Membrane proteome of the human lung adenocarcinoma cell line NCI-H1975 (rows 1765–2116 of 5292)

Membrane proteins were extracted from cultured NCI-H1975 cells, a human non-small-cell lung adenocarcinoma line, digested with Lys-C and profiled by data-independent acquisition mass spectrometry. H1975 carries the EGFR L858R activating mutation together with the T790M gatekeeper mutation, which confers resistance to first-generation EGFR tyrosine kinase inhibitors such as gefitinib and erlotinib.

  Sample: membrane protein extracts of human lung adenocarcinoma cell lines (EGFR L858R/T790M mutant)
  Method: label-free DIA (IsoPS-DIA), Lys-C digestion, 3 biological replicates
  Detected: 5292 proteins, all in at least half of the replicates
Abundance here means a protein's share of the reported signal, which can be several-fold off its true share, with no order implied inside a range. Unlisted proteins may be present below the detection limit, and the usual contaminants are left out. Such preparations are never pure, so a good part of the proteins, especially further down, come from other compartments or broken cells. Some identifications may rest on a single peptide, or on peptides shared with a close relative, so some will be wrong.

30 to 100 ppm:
ABCB7 [O75027]: known location: mitochondrion; ABCC5 [O15440]: known location: basolateral cell membrane and Golgi; ABHD12 [Q8N2K0]: known location: endoplasmic reticulum; ACOT8 [O14734]: known location: peroxisome; ACSL5 [Q9ULC5]: known location: mitochondrion and endoplasmic reticulum; ACVR1B [P36896]: known location: cell membrane; ADAM15 [Q13444]: known location: endomembrane system and cell junction; ADAM17 [P78536]: known location: cell membrane; ADCY10 [Q96PN6]: known location: cell membrane and cytoplasm.
ADCY9 [O60503]: known location: cell membrane; ADK [P55263]: known location: nucleus and cytoplasm; ADSL [P30566]; AFG2A [Q8NB90]: known location: cytoplasm and mitochondrion; AHSA1 [O95433]: known location: cytoplasm and cytosol; ALDH1A3 [P47895]: known location: cytoplasm; ALDH7A1 [P49419]: known location: cytoplasm and cytosol; ALG5 [Q9Y673]: known location: endoplasmic reticulum; ALYREF [Q86V81]: known location: nucleus and cytoplasm.
ANKRD22 [Q5VYY1]; ANKRD28 [O15084]: known location: nucleus and nucleoplasm; ANP32E [Q9BTT0]: known location: cytoplasm and nucleus; ARL5B [Q96KC2]; ARPC1B [O15143]: known location: cytoplasm and cytoskeleton; ARRB1 [P49407]: known location: cytoplasm and nucleus; ASNS [P08243]; ATP6V1A [P38606]: known location: cytoplasm and cytosol; ATP7A [Q04656]: known location: Golgi and cell membrane.
ATP9A [O75110]: known location: early endosome membrane and recycling endosome membrane; BAG2 [O95816]; BAG3 [O95817]: known location: nucleus and cytoplasm; BMPR1A [P36894]: known location: cell membrane and cell surface; BMPR2 [Q13873]: known location: cell membrane; BNIP1 [Q12981]: known location: endoplasmic reticulum and mitochondrion; CAPN2 [P17655]: known location: cytoplasm and cell membrane; CAPZA2 [P47755]; CAST [P20810].
CBX4 [O00257]: known location: nucleus; CBX5 [P45973]: known location: nucleus and chromosome; CCDC22 [O60826]: known location: endosome and cytoplasm; CCDC51 [Q96ER9]: known location: mitochondrion; CCDC90B [Q9GZT6]: known location: mitochondrion; CCDC93 [Q567U6]: known location: early endosome; CCNK [O75909]: known location: nucleus; CD14 [P08571]: known location: cell membrane and secreted; CD55 [P08174]: known location: cell membrane and secreted.
CDC42EP1 [Q00587]: known location: endomembrane system and cytoplasm; CDK11B [P21127]: known location: cytoplasm and nucleus; CDK2 [P24941]: known location: cytoplasm and cytoskeleton; CDK9 [P50750]: known location: nucleus and cytoplasm; CELF1 [Q92879]: known location: nucleus and cytoplasm; CHIC2 [Q9UKJ5]: known location: cell membrane and cytoplasmic vesicle; CLDN1 [O95832]: known location: cell junction and tight junction; CLPTM1 [O96005]: known location: membrane; CLPTM1L [Q96KA5]: known location: endoplasmic reticulum.
CLPX [O76031]: known location: mitochondrion; CNN2 [Q99439]; COG5 [Q9UP83]: known location: cytoplasm and cytosol; COMT [P21964]: known location: cytoplasm and cell membrane; COPB2 [P35606]: known location: cytoplasm and cytosol; COX7A2L [O14548]: known location: mitochondrion; CPNE2 [Q96FN4]: known location: cytoplasm and nucleus; CPOX [P36551]: known location: mitochondrion; CPSF2 [Q9P2I0]: known location: nucleus.
CPSF7 [Q8N684]: known location: nucleus and cytoplasm; CRB3 [Q9BUF7]: known location: apical cell membrane and cell junction; CRIP1 [P50238]; CRIP2 [P52943]; CRKL [P46109]; CRYBG1 [Q9Y4K1]; CSNK1E [P49674]: known location: cytoplasm and nucleus; CYFIP2 [Q96F07]: known location: cytoplasm and nucleus; CYP51A1 [Q16850]: known location: endoplasmic reticulum and microsome membrane.
DBNL [Q9UJU6]: known location: cytoplasm and cytoskeleton; DDB2 [Q92466]: known location: nucleus and chromosome; DIAPH1 [O60610]: known location: cell membrane and cell projection; DNAJC9 [Q8WXX5]: known location: nucleus and cytoplasm; DNTTIP1 [Q9H147]: known location: nucleus; DNTTIP2 [Q5QJE6]: known location: nucleus and nucleolus; DPF2 [Q92785]: known location: nucleus and cytoplasm; DPP3 [Q9NY33]: known location: cytoplasm and cytosol; DPY19L1 [Q2PZI1]: known location: endoplasmic reticulum.
DPYSL2 [Q16555]: known location: cytoplasm and cytosol; DUSP22 [Q9NRW4]: known location: cytoplasm; DYNC1I2 [Q13409]: known location: cytoplasm and cytoskeleton; EDIL3 [O43854]: known location: secreted; EIF2S1 [P05198]: known location: cytoplasm and stress granule; EIF3K [Q9UBQ5]: known location: nucleus and cytoplasm; EIF3M [Q7L2H7]: known location: cytoplasm; EIF4H [Q15056]: known location: cytoplasm and perinuclear region; ELAVL1 [Q15717]: known location: cytoplasm and nucleus.
ELOVL5 [Q9NYP7]: known location: endoplasmic reticulum and cell projection; ELP1 [O95163]: known location: cytoplasm and nucleus; ENC1 [O14682]: known location: nucleus and cytoplasm; ENPP1 [P22413]: known location: cell membrane and basolateral cell membrane; EPHB3 [P54753]: known location: cell membrane and cell projection; EPS8 [Q12929]: known location: cytoplasm and cell cortex; ERAP1 [Q9NZ08]: known location: endoplasmic reticulum; ERBB3 [P21860]: known location: cell membrane and secreted; ERMP1 [Q7Z2K6]: known location: endoplasmic reticulum.
EXOC6 [Q8TAG9]: known location: cytoplasm and perinuclear region; EXOSC5 [Q9NQT4]: known location: nucleus and nucleolus; FAF2 [Q96CS3]: known location: cytoplasm and lipid droplet; FAM177A1 [Q8N128]; FAM210A [Q96ND0]: known location: membrane and mitochondrion; FANCI [Q9NVI1]: known location: nucleus and cytoplasm; FARP2 [O94887]; FITM2 [Q8N6M3]: known location: endoplasmic reticulum; FKBP11 [Q9NYL4]: known location: membrane.
FRMD5 [Q7Z6J6]: known location: membrane and cell junction; FTSJ3 [Q8IY81]: known location: nucleus and nucleolus; GALNT10 [Q86SR1]: known location: Golgi; GALNT12 [Q8IXK2]: known location: Golgi; GALNT6 [Q8NCL4]: known location: Golgi; GCLC [P48506]; GCLM [P48507]; GHDC [Q8N2G8]: known location: endoplasmic reticulum and nucleus; GIGYF2 [Q6Y7W6].
GIPC1 [O14908]: known location: cytoplasm and membrane; GLYR1 [Q49A26]: known location: nucleus and chromosome; GNL2 [Q13823]: known location: nucleus and nucleolus; GOLGA4 [Q13439]: known location: cytoplasm and Golgi; GOLGA5 [Q8TBA6]: known location: Golgi; GOLGA8IP/GOLGA6C/GOLGA6B/… [A6NC78]: known location: Golgi; GPAT3 [Q53EU6]: known location: endoplasmic reticulum; GPATCH4 [Q5T3I0]; GPC6 [Q9Y625]: known location: cell membrane and secreted.
GPHN [Q9NQX3]: known location: postsynaptic cell membrane and cell membrane; GRAMD1C [Q8IYS0]: known location: endoplasmic reticulum and cell membrane; GTF3C1 [Q12789]: known location: nucleus; HADH [Q16836]: known location: mitochondrion; HBS1L [Q9Y450]: known location: cytoplasm; HEG1 [Q9ULI3]: known location: cell membrane and cell junction; HID1 [Q8IV36]: known location: cytoplasm and Golgi; HIP1 [O00291]: known location: cytoplasm and nucleus; HIP1R [O75146]: known location: cytoplasm and perinuclear region.
HLTF [Q14527]: known location: cytoplasm and nucleus; HMGB3 [O15347]: known location: nucleus and chromosome; HNRNPAB [Q99729]: known location: nucleus and cytoplasm; HRH1 [P35367]: known location: cell membrane; HSD17B6 [O14756]: known location: microsome membrane and early endosome membrane; HSDL2 [Q6YN16]: known location: peroxisome and mitochondrion; HSPA4L [O95757]: known location: cytoplasm and nucleus; HYCC1 [Q9BYI3]: known location: cytoplasm and cytosol; IL10RB [Q08334]: known location: membrane.
ILK [Q13418]: known location: cell junction and focal adhesion; IMPA2 [O14732]: known location: cytoplasm; IMPDH1 [P20839]: known location: cytoplasm and nucleus; INPP5F [Q9Y2H2]: known location: membrane and clathrin-coated pit; IPO4 [Q8TEX9]: known location: cytoplasm and nucleus; IPO8 [O15397]: known location: cytoplasm and nucleus; JAGN1 [Q8N5M9]: known location: endoplasmic reticulum; JKAMP [Q9P055]: known location: endoplasmic reticulum; KALRN [O60229]: known location: cytoplasm and cytoskeleton.
KDM2A [Q9Y2K7]: known location: nucleus and nucleoplasm; KIF2A [O00139]: known location: cytoplasm and cytoskeleton; KIF2C [Q99661]: known location: cytoplasm and cytoskeleton; KLC1 [Q07866]: known location: cell projection and growth cone; KRR1 [Q13601]: known location: nucleus and nucleolus; L1RE1 [Q9UN81]: known location: nucleus and nucleolus; LAMB1 [P07942]: known location: secreted and extracellular space; LAPTM4A [Q15012]: known location: endomembrane system; LAPTM4B [Q86VI4]: known location: endomembrane system and late endosome membrane.
LCN2 [P80188]: known location: secreted and cytoplasmic granule lumen; LETMD1 [Q6P1Q0]: known location: mitochondrion and nucleus; LHFPL2 [Q6ZUX7]: known location: membrane; LLGL2 [Q6P1M3]: known location: cytoplasm; LRRC57 [Q8N9N7]: known location: membrane; LSM2 [Q9Y333]: known location: nucleus; LSS [P48449]: known location: endoplasmic reticulum; LTN1 [O94822]: known location: cytoplasm and cytosol; MAGED1 [Q9Y5V3]: known location: cytoplasm and cell membrane.
MAN1B1 [Q9UKM7]: known location: endoplasmic reticulum; MAP2K1 [Q02750]: known location: cytoplasm and cytoskeleton; MCTP2 [Q6DN12]: known location: membrane; MED14 [O60244]: known location: nucleus; MEPCE [Q7L2J0]: known location: nucleus; MFN1 [Q8IWA4]: known location: mitochondrion and cytoplasm; MGST1 [P10620]: known location: endoplasmic reticulum and mitochondrion; MMS19 [Q96T76]: known location: nucleus and cytoplasm; MRE11 [P49959]: known location: nucleus and chromosome.
MRPL15 [Q9P015]: known location: mitochondrion; MRPL50 [Q8N5N7]: known location: mitochondrion; MRPS17 [Q9Y2R5]: known location: mitochondrion; MRPS5 [P82675]: known location: mitochondrion; MTOR [P42345]: known location: lysosome and endoplasmic reticulum; MTUS1 [Q9ULD2]: known location: mitochondrion and Golgi; MYO9B [Q13459]: known location: cytoplasm and cell cortex; NAA15 [Q9BXJ9]: known location: cytoplasm and nucleus; NAA50 [Q9GZZ1]: known location: cytoplasm and nucleus.
NCAPG [Q9BPX3]: known location: nucleus and cytoplasm; NCS1 [P62166]: known location: Golgi and postsynaptic density; NDFIP1 [Q9BT67]: known location: endosome membrane and Golgi; NDUFA6 [P56556]: known location: mitochondrion; NDUFS4 [O43181]: known location: mitochondrion; NEDD8 [Q15843]: known location: nucleus; NHSL3 [Q9P206]; NIBAN2 [Q96TA1]: known location: cytoplasm and cytosol; NIF3L1 [Q9GZT8]: known location: cytoplasm and nucleus.
NIFK [Q9BYG3]: known location: nucleus and nucleolus; NIPSNAP2 [O75323]: known location: mitochondrion; NKRF [O15226]: known location: nucleus and nucleolus; NLN [Q9BYT8]: known location: mitochondrion and cytoplasm; NMT1 [P30419]: known location: cytoplasm and cytosol; NPC2 [P61916]: known location: secreted and endoplasmic reticulum; NRDC [O43847]: known location: mitochondrion and cell projection; NUCB2 [P80303]: known location: Golgi and membrane; NUP188 [Q5SRE5]: known location: nucleus and nuclear pore complex.
NUP62 [P37198]: known location: nucleus and nuclear pore complex; OGDH [Q02218]: known location: mitochondrion and nucleus; OSBPL8 [Q9BZF1]: known location: endoplasmic reticulum and nucleus; OSBPL9 [Q96SU4]: known location: late endosome membrane and Golgi; OSGEP [Q9NPF4]: known location: cytoplasm and nucleus; OXA1L [Q15070]: known location: mitochondrion; OXSR1 [O95747]: known location: cytoplasm; PACSIN3 [Q9UKS6]: known location: cytoplasm and cell membrane; PAK2 [Q13177]: known location: cytoplasm and nucleus.
PAK4 [O96013]: known location: cytoplasm; PALS2 [Q9NZW5]: known location: membrane; PAPOLA [P51003]: known location: cytoplasm and nucleus; PARD3 [Q8TEW0]: known location: cytoplasm and endomembrane system; PARN [O95453]: known location: nucleus and cytoplasm; PCDHB5 [Q9Y5E4]: known location: cell membrane; PCDHGB5 [Q9Y5G0]: known location: cell membrane; PFDN2 [Q9UHV9]: known location: nucleus and cytoplasm; PFN2 [P35080]: known location: cytoplasm and cytoskeleton.
PGM2 [Q96G03]: known location: cytoplasm and cytosol; PITPNB [P48739]: known location: Golgi and endoplasmic reticulum; PKN2 [Q16513]: known location: cytoplasm and nucleus; PLK1 [P53350]: known location: nucleus and chromosome; PLPP2 [O43688]: known location: membrane and cell membrane; PMPCB [O75439]: known location: mitochondrion; PODXL2 [Q9NZ53]: known location: membrane; POLR1F [Q3B726]: known location: nucleus and nucleolus; POLR2B [P30876]: known location: nucleus.
PPAN [Q9NQ55]: known location: nucleus and nucleolus; PPID [Q08752]: known location: cytoplasm and nucleus; PPL [O60437]: known location: cell junction and desmosome; PPM1G [O15355]: known location: cytoplasm and membrane; PPP6R3 [Q5H9R7]: known location: cytoplasm and nucleus; PRDX6 [P30041]: known location: cytoplasm and lysosome; PRIM1 [P49642]; PRKAG1 [P54619]; PRKCI [P41743]: known location: cytoplasm and membrane.
PRMT5 [O14744]: known location: cytoplasm and nucleus; PRP4K [Q13523]: known location: nucleus and chromosome; PRPF31 [Q8WWY3]: known location: nucleus and cajal body; PSMD8 [P48556]; PSPC1 [Q8WXF1]: known location: nucleus and nucleolus; PTGR3 [Q8N4Q0]: known location: peroxisome; PTPRK [Q15262]: known location: cell junction and adherens junction; PWP2 [Q15269]: known location: nucleus and nucleolus; RAB20 [Q9NX57]: known location: Golgi and cytoplasmic vesicle.
RAB33B [Q9H082]: known location: Golgi and preautophagosomal structure membrane; RAB38 [P57729]: known location: cell membrane and melanosome; RAB6B [Q9NRW1]: known location: Golgi and endoplasmic reticulum; RACGAP1 [Q9H0H5]: known location: nucleus and cytoplasm; RAI14 [Q9P0K7]: known location: cytoplasm and cytoskeleton; RBBP4 [Q09028]: known location: nucleus and chromosome; RBM39 [Q14498]: known location: nucleus; RFC1 [P35251]: known location: nucleus; RFC2 [P35250]: known location: nucleus.
RFC5 [P40937]: known location: nucleus; RGS17 [Q9UGC6]: known location: membrane and synapse; RHOF [Q9HBH0]: known location: cell membrane and cytoplasm; RMND1 [Q9NWS8]: known location: mitochondrion; RNF20 [Q5VTR2]: known location: nucleus; RNF40 [O75150]: known location: nucleus; RO60 [P10155]: known location: cytoplasm; RPL37A [P61513]: known location: cytoplasm; RRP7A [Q9Y3A4]: known location: nucleus and nucleolus.
SCFD1 [Q8WVM8]: known location: cytoplasm and endoplasmic reticulum; SCO1 [O75880]: known location: mitochondrion; SCYL1 [Q96KG9]: known location: cytoplasm and cytoskeleton; SDF2L1 [Q9HCN8]: known location: endoplasmic reticulum; SEC24C [P53992]: known location: cytoplasmic vesicle and copii-coated vesicle membrane; SERINC1 [Q9NRX5]: known location: endoplasmic reticulum; SERPINB1 [P30740]: known location: secreted and cytoplasm; SKP1 [P63208]; SLC12A7 [Q9Y666]: known location: cell membrane.
SLC20A2 [Q08357]: known location: cell membrane and apical cell membrane; SLC25A20 [O43772]: known location: mitochondrion; SLC25A32 [Q9H2D1]: known location: mitochondrion; SLC30A6 [Q6NXT4]: known location: Golgi; SLC33A1 [O00400]: known location: endoplasmic reticulum; SLC35A5 [Q9BS91]: known location: Golgi; SLC6A9 [P48067]: known location: cell membrane; SLC7A1 [P30825]: known location: cell membrane; SLK [Q9H2G2]: known location: cytoplasm.
SLX9 [Q9NSI2]: known location: nucleus and nucleolus; SMARCA4 [P51532]: known location: nucleus; SMARCB1 [Q12824]: known location: nucleus; SMARCC2 [Q8TAQ2]: known location: nucleus; SMARCE1 [Q969G3]: known location: nucleus; SMU1 [Q2TAY7]: known location: cytoplasm and nucleus; SNRPE [P62304]: known location: cytoplasm and cytosol; SNX17 [Q15036]: known location: cytoplasm and early endosome; SNX18 [Q96RF0]: known location: endomembrane system and endosome membrane.
SNX8 [Q9Y5X2]: known location: early endosome membrane; SOD1 [P00441]: known location: cytoplasm and nucleus; SPCS1 [Q9Y6A9]: known location: endoplasmic reticulum; SPCS2 [Q15005]: known location: endoplasmic reticulum; SRM [P19623]; SRP14 [P37108]: known location: cytoplasm; SRSF5 [Q13243]: known location: nucleus; SRSF6 [Q13247]: known location: nucleus; ST6GALNAC2 [Q9UJ37]: known location: Golgi.
STIM1 [Q13586]: known location: cell membrane and endoplasmic reticulum; SUMO3/SUMO2/SUMO4 [P55854]: known location: cytoplasm and nucleus; SUPT6H [Q7KZ85]: known location: nucleus; SURF6 [O75683]: known location: nucleus and nucleoplasm; SYNPO2L [Q9H987]: known location: cytoplasm and cytoskeleton; SYS1 [Q8N2H4]: known location: Golgi; TFCP2/TFCP2L1 [Q12800]: known location: nucleus; TIAL1 [Q01085]: known location: nucleus and cytoplasm; TIMM9 [Q9Y5J7]: known location: mitochondrion.
TMEM14C [Q9P0S9]: known location: mitochondrion; TMEM167B [Q9NRX6]: known location: Golgi; TMEM192 [Q8IY95]: known location: lysosome and late endosome; TNFRSF10B [O14763]: known location: membrane; TNKS1BP1 [Q9C0C2]: known location: nucleus and cytoplasm; TNPO2 [O14787]: known location: cytoplasm and nucleus; TOR1AIP2 [Q8NFQ8]: known location: endoplasmic reticulum and nucleus; TOR4A [Q9NXH8]: known location: membrane; TPD52 [P55327].
TPM1 [P09493]: known location: cytoplasm and cytoskeleton; TRIM47 [Q96LD4]: known location: cytoplasm and nucleus; TRIP12 [Q14669]: known location: nucleus and nucleoplasm; TRMT10C [Q7L0Y3]: known location: mitochondrion; TRPA1 [O75762]: known location: cell membrane; TSC22D2 [O75157]; TTLL12 [Q14166]: known location: cytoplasm and midbody; TUBGCP2 [Q9BSJ2]: known location: cytoplasm and cytoskeleton; TXNL1 [O43396]: known location: cytoplasm and nucleus.
UBA3 [Q8TBC4]; UBE2N/UBE2NL [P61088]: known location: nucleus and cytoplasm; UBQLN4 [Q9NRR5]: known location: nucleus and cytoplasm; UBR4 [Q5T4S7]: known location: cytoplasm and cytoskeleton; UBTF [P17480]: known location: nucleus and nucleolus; UFSP2 [Q9NUQ7]: known location: endoplasmic reticulum and cytoplasm; USP5 [P45974]: known location: cytoplasm and stress granule; UTP3 [Q9NQZ2]: known location: nucleus and nucleolus; UTP4 [Q969X6]: known location: nucleus and nucleolus.
VAMP4 [O75379]: known location: Golgi; VANGL1 [Q8TAA9]: known location: cell membrane; VIRMA [Q69YN4]: known location: nucleus and nucleoplasm; VPS13C [Q709C8]: known location: mitochondrion and lipid droplet; VPS41 [P49754]: known location: endosome membrane and late endosome membrane; VPS50 [Q96JG6]: known location: recycling endosome and membrane; VTI1B [Q9UEU0]: known location: early endosome membrane and late endosome membrane; WARS1 [P23381]: known location: cytoplasm; ZC3HC1 [Q86WB0]: known location: nucleus.
ZDHHC3 [Q9NYG2]: known location: Golgi.